== TG 18:2_40:7 ==

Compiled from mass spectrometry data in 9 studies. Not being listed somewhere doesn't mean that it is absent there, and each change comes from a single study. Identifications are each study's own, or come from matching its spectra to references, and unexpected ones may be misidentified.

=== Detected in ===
• blood plasma (Homo sapiens); 2 studies
• liver (Mus musculus); 2 studies
• blood serum (Homo sapiens); 1 study
• MCF-7 cells (Homo sapiens); 1 study
• T-47D cells (Homo sapiens); 1 study
• A549 cells (Homo sapiens); 1 study
• liver tumor (Mus musculus); 1 study

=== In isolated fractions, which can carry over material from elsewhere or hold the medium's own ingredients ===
• SH-SY5Y cells, endolysosomes (Homo sapiens); 1 study

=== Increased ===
• TLR2 ligand (48 h) vs no ligand, both preloaded with acetylated LDL, in bone marrow-derived macrophages from male C57BL/6J mice: 1.6x (n=4)
• TLR3 ligand (48 h) vs no ligand, both preloaded with acetylated LDL, in bone marrow-derived macrophages from male C57BL/6J mice: 4.9x (n=4)
• TLR4 ligand (48 h) vs no ligand, both preloaded with acetylated LDL, in bone marrow-derived macrophages from male C57BL/6J mice: 9.6x (n=4)
• TLR7 ligand (48 h) vs no ligand, both preloaded with acetylated LDL, in bone marrow-derived macrophages from male C57BL/6J mice: 8x (n=4)
• TLR9 ligand (48 h) vs no ligand, both preloaded with acetylated LDL, in bone marrow-derived macrophages from male C57BL/6J mice: 1.6x (n=4)
• high fat diet vs control diet, both PBS injected, in liver of adult male C57BL/6N mice: 4.4x (n=4)

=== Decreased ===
• palbociclib (200 nM, 7 days) vs DMSO, in human MCF-7 breast cancer cells: 1.6x (n=4)